== slc-36.2 SLC (SoLute Carrier) homolog, Caenorhabditis elegans [G4SQY7] ==

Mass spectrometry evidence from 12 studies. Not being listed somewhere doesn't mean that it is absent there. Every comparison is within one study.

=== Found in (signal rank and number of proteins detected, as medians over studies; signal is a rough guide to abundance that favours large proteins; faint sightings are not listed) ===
intestine | no. 1200 of 2100 (1 study)
whole animal | no. 2400 of 5500 (2 studies, 2200 to 2700)
whole organism | no. 2500 of 5100 (2 studies, 2300 to 2700)
whole body | no. 3100 of 5100 (3 studies, 2200 to 3400)
young adult | no. 3300 of 4900 (1 study)

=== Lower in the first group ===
UV-B (60 mJ/cm2, 6 h) vs mock treatment, in whole L1 larvae of Caenorhabditis elegans (wild type N2): 1.9-fold (n=5)
UV-B (60 mJ/cm2, 6 h) vs mock treatment, in whole L1 larvae of Caenorhabditis elegans lin-52(n771) mutants: 1.9-fold (n=5)
day 6 vs day 0, wild type, in insoluble protein aggregates from Caenorhabditis elegans: 2.2-fold (n=3)
added Sip1 vs no added chaperone, in insoluble fraction of lysate from non-synchronized hsp-17 deletion Caenorhabditis elegans heated at 37 °C: 2.6-fold (n=4)
day 5 vs day 1 of adulthood, wild type, in whole adult C. elegans worms: 1.9-fold (n=4)
day 15 vs day 1 of adulthood, wild type, in whole adult C. elegans worms: 1.8-fold (n=4)

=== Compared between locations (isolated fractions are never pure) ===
gonad vs intestine, single-worm tissue, in Caenorhabditis elegans: quantified only in intestine, 1 worm (n=6)
gonad vs intestine, tissue pooled from five worms, in Caenorhabditis elegans: quantified only in intestine, 5 worms (n=4)
gonad vs intestine, in Caenorhabditis elegans: quantified only in intestine (n=3)